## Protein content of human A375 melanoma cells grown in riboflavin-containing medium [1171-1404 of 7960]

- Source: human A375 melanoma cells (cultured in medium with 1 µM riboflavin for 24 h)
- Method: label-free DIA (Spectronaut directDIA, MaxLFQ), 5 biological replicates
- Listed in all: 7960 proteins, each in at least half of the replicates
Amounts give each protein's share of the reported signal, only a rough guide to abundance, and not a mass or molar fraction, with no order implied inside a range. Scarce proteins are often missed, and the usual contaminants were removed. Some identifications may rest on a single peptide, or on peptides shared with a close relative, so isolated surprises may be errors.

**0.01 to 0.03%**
Gene	Protein name
ABCF2	ATP-binding cassette sub-family F member 2
ABHD10	Palmitoyl-protein thioesterase ABHD10, mitochondrial
ABHD14B	Putative protein-lysine deacylase ABHD14B
ACBD3	Golgi resident protein GCP60
ACTL6A	Actin-like protein 6A
ADISSP	Adipose-secreted signaling protein
AFG3L2	Mitochondrial inner membrane m-AAA protease component AFG3L2
AGPS	Alkyldihydroxyacetonephosphate synthase, peroxisomal
AKAP12	A-kinase anchor protein 12
AKR1E2	1,5-anhydro-D-fructose reductase
ALDH3A2	Aldehyde dehydrogenase family 3 member A2
AP2A1	AP-2 complex subunit alpha-1
AP3B1	AP-3 complex subunit beta-1
AP3S1	AP-3 complex subunit sigma-1
ARF6	ADP-ribosylation factor 6
ARFGAP1	ADP-ribosylation factor GTPase-activating protein 1
ARPC5L	Actin-related protein 2/3 complex subunit 5-like protein
ATAD1	Outer mitochondrial transmembrane helix translocase
ATP1B1	Sodium/potassium-transporting ATPase subunit beta-1
ATP5MJ	ATP synthase F(0) complex subunit j, mitochondrial
ATP6V0D1	V-type proton ATPase subunit d 1
ATP6V1H	V-type proton ATPase subunit H
BAG3	BAG family molecular chaperone regulator 3
BAZ1B	Tyrosine-protein kinase BAZ1B
BOP1	Ribosome biogenesis protein BOP1
BPNT2	Golgi-resident adenosine 3',5'-bisphosphate 3'-phosphatase
CAPN15	Calpain-15
CARM1	Histone-arginine methyltransferase CARM1
CAST	Calpastatin
CCAR1	Cell division cycle and apoptosis regulator protein 1
CCAR2	Cell cycle and apoptosis regulator protein 2
CD74	HLA class II histocompatibility antigen gamma chain
CDC73	Parafibromin
CDK9	Cyclin-dependent kinase 9
CHD4	Chromodomain-helicase-DNA-binding protein 4
CLINT1	Clathrin interactor 1
CLPB	Mitochondrial disaggregase
CNOT1	CCR4-NOT transcription complex subunit 1
COASY	Bifunctional coenzyme A synthase
COPS2	COP9 signalosome complex subunit 2
COPS4	COP9 signalosome complex subunit 4
CPNE1	Copine-1
CPSF1	Cleavage and polyadenylation specificity factor subunit 1
CPSF3	Cleavage and polyadenylation specificity factor subunit 3
CRK	Adapter molecule crk
CRTAP	Cartilage-associated protein
CSNK2A2	Casein kinase II subunit alpha'
CTNNB1	Catenin beta-1
CTNND1	Catenin delta-1
CUL3	Cullin-3
CYFIP1	Cytoplasmic FMR1-interacting protein 1
DARS2	Aspartate--tRNA ligase, mitochondrial
DAZAP1	DAZ-associated protein 1
DDX18	ATP-dependent RNA helicase DDX18
DENR	Density-regulated protein
DHPS	Deoxyhypusine synthase
DIABLO	Diablo IAP-binding mitochondrial protein
DLAT	Dihydrolipoyllysine-residue acetyltransferase component of pyruvate dehydrogenase complex, mitochondrial
DTYMK	Thymidylate kinase
EBP	3-beta-hydroxysteroid-Delta(8),Delta(7)-isomerase
ECHS1	Enoyl-CoA hydratase, mitochondrial
EDC3	Enhancer of mRNA-decapping protein 3
EIF1	Eukaryotic translation initiation factor 1
EIF2B3	Translation initiation factor eIF2B subunit gamma
EIF2B5	Translation initiation factor eIF2B subunit epsilon
EIF4H	Eukaryotic translation initiation factor 4H
ELOC	Elongin-C
EPB41L2	Band 4.1-like protein 2
ERH	Enhancer of rudimentary homolog
ERO1A	ERO1-like protein alpha
EXOSC10	Exosome complex component 10
EXOSC5	Exosome complex component RRP46
EXOSC9	Exosome complex component RRP45
FAM120A	Constitutive coactivator of PPAR-gamma-like protein 1
FAM162A	Protein FAM162A
FAM98B	Protein FAM98B
FIP1L1	Pre-mRNA 3'-end-processing factor FIP1
FIS1	Mitochondrial fission 1 protein
FRG1	Protein FRG1
FXR2	RNA-binding protein FXR2
GBE1	1,4-alpha-glucan-branching enzyme
GDA	Guanine deaminase
GEMIN5	Gem-associated protein 5
GHITM	Growth hormone-inducible transmembrane protein
GIPC1	PDZ domain-containing protein GIPC1
GMPPB	Mannose-1-phosphate guanylyltransferase catalytic subunit beta
GPX1	Glutathione peroxidase 1
GSDMD	Gasdermin-D
GSK3B	Glycogen synthase kinase-3 beta
GSPT2	Eukaryotic peptide chain release factor GTP-binding subunit ERF3B
GTF2F1	General transcription factor IIF subunit 1
HCCS	Holocytochrome c-type synthase
HDAC2	Histone deacetylase 2
HDLBP	Vigilin
HINT1	Adenosine 5'-monophosphoramidase HINT1
HLA-A	HLA class I histocompatibility antigen, A alpha chain
HMBS	Porphobilinogen deaminase
HNRNPH3	Heterogeneous nuclear ribonucleoprotein H3
HP1BP3	Heterochromatin protein 1-binding protein 3
HSPA14	Heat shock 70 kDa protein 14
IER3IP1	Immediate early response 3-interacting protein 1
IMPDH1	Inosine-5'-monophosphate dehydrogenase 1
ITGA3	Integrin alpha-3
ITGA6	Integrin alpha-6
ITGAE	Integrin alpha-E
LAMB1	Laminin subunit beta-1
LAS1L	Ribosomal biogenesis protein LAS1L
LIMA1	LIM domain and actin-binding protein 1
LSM12	Protein LSM12
LSM4	U6 snRNA-associated Sm-like protein LSm4
LTV1	Protein LTV1 homolog
MACF1	Microtubule-actin cross-linking factor 1, isoforms 1/2/3/4/5
MAP2K1	Dual specificity mitogen-activated protein kinase kinase 1
MEPCE	7SK snRNA methylphosphate capping enzyme
MESD	LRP chaperone MESD
MLEC	Malectin
MRPS22	Small ribosomal subunit protein mS22
MRPS23	Small ribosomal subunit protein mS23
MTCH2	Mitochondrial carrier homolog 2
MVP	Major vault protein
NAA10	N-alpha-acetyltransferase 10
NASP	Nuclear autoantigenic sperm protein
NAXE	NAD(P)H-hydrate epimerase
NCAPH	Condensin complex subunit 2
NCBP1	Nuclear cap-binding protein subunit 1
NDUFA8	NADH dehydrogenase [ubiquinone] 1 alpha subcomplex subunit 8
NDUFB11	NADH dehydrogenase [ubiquinone] 1 beta subcomplex subunit 11, mitochondrial
NDUFS1	NADH-ubiquinone oxidoreductase 75 kDa subunit, mitochondrial
NDUFV1	NADH dehydrogenase [ubiquinone] flavoprotein 1, mitochondrial
NLRP10	NACHT, LRR and PYD domains-containing protein 10
NMD3	60S ribosomal export protein NMD3
NNT	NAD(P) transhydrogenase, mitochondrial
NOC4L	Nucleolar complex protein 4 homolog
NOP58	Nucleolar protein 58
NSDHL	Sterol-4-alpha-carboxylate 3-dehydrogenase, decarboxylating
NSFL1C	NSFL1 cofactor p47
NUBP1	Cytosolic Fe-S cluster assembly factor NUBP1
NUP37	Nucleoporin Nup37
NUP88	Nuclear pore complex protein Nup88
NXF1	Nuclear RNA export factor 1
OGFR	Opioid growth factor receptor
P3H1	Prolyl 3-hydroxylase 1
PAPSS1	Bifunctional 3'-phosphoadenosine 5'-phosphosulfate synthase 1
PARD6A	Partitioning defective 6 homolog alpha
PCNX4	Pecanex-like protein 4
PGM1	Phosphoglucomutase-1
PMM2	Phosphomannomutase 2
PMPCA	Mitochondrial-processing peptidase subunit alpha
PNN	Pinin
POLDIP3	Polymerase delta-interacting protein 3
POLR2A	DNA-directed RNA polymerase II subunit RPB1
POR	NADPH--cytochrome P450 reductase
PPAT	Amidophosphoribosyltransferase
PPM1F	Protein phosphatase 1F
PPP1R18	Phostensin
PRAF2	PRA1 family protein 2
PRKAA1	5'-AMP-activated protein kinase catalytic subunit alpha-1
PRRC2C	Protein PRRC2C
PUS7	Pseudouridylate synthase 7 homolog
QTRT1	Queuine tRNA-ribosyltransferase catalytic subunit 1
RAB13	Ras-related protein Rab-13
RAB18	Ras-related protein Rab-18
RAB1A	Ras-related protein Rab-1A
RAB8B	Ras-related protein Rab-8B
RAD23B	UV excision repair protein RAD23 homolog B
RANBP2	E3 SUMO-protein ligase RanBP2
RBBP4	Histone-binding protein RBBP4
RBM10	RNA-binding protein 10
RBM3	RNA-binding protein 3
RER1	Protein RER1
REXO2	Oligoribonuclease, mitochondrial
RFC5	Replication factor C subunit 5
RHEB	GTP-binding protein Rheb
RO60	RNA-binding protein RO60
RPA2	Replication protein A 32 kDa subunit
RPL26	Large ribosomal subunit protein uL24
RPL37A	Large ribosomal subunit protein eL43
RRP15	RRP15-like protein
RSU1	Ras suppressor protein 1
S100A11	Protein S100-A11
SACM1L	Phosphatidylinositol-3-phosphatase SAC1
SAE1	SUMO-activating enzyme subunit 1
SART1	U4/U6.U5 tri-snRNP-associated protein 1
SEC23A	Protein transport protein Sec23A
SEC23IP	SEC23-interacting protein
SEPTIN11	Septin-11
SFN	14-3-3 protein sigma
SH3BGRL3	SH3 domain-binding glutamic acid-rich-like protein 3
SLC16A1	Monocarboxylate transporter 1
SLCO4A1	Solute carrier organic anion transporter family member 4A1
SLK	STE20-like serine/threonine-protein kinase
SMARCA4	SWI/SNF-related matrix-associated actin-dependent regulator of chromatin subfamily A member 4
SMARCB1	SWI/SNF-related matrix-associated actin-dependent regulator of chromatin subfamily B member 1
SMNDC1	Survival of motor neuron-related-splicing factor 30
SMU1	WD40 repeat-containing protein SMU1
SNRPB2	U2 small nuclear ribonucleoprotein B''
SNTB2	Beta-2-syntrophin
SNX12	Sorting nexin-12
SNX5	Sorting nexin-5
SRP72	Signal recognition particle subunit SRP72
SRSF5	Serine/arginine-rich splicing factor 5
SSB	Lupus La protein
SSR4	Translocon-associated protein subunit delta
STAT1	Signal transducer and activator of transcription 1-alpha/beta
STOM	Stomatin
SUCLG2	Succinate--CoA ligase [GDP-forming] subunit beta, mitochondrial
SURF6	Surfeit locus protein 6
TCEA1	Transcription elongation factor A protein 1
THOC2	THO complex subunit 2
THOP1	Thimet oligopeptidase
TMED10	Transmembrane emp24 domain-containing protein 10
TPP2	Tripeptidyl-peptidase 2
TRA2B	Transformer-2 protein homolog beta
TRIM25	E3 ubiquitin/ISG15 ligase TRIM25
TRIR	Telomerase RNA component interacting RNase
TRMT10C	tRNA methyltransferase 10 homolog C
TSN	Translin
TUBB2A	Tubulin beta-2A chain
TUBB4A	Tubulin beta-4A chain
UBE2V2	Ubiquitin-conjugating enzyme E2 variant 2
UBLCP1	Ubiquitin-like domain-containing CTD phosphatase 1
UBR4	E3 ubiquitin-protein ligase UBR4
UCK2	Uridine-cytidine kinase 2
UGGT1	UDP-glucose:glycoprotein glucosyltransferase 1
USP10	Ubiquitin carboxyl-terminal hydrolase 10
USP39	Ubiquitin carboxyl-terminal hydrolase 39
VASP	Vasodilator-stimulated phosphoprotein
VPS29	Vacuolar protein sorting-associated protein 29
VPS4B	Vacuolar protein sorting-associated protein 4B
WDR5	WD repeat-containing protein 5
XPNPEP1	Xaa-Pro aminopeptidase 1
XRCC1	DNA repair protein XRCC1
XRN2	5'-3' exoribonuclease 2
ZW10	Centromere/kinetochore protein zw10 homolog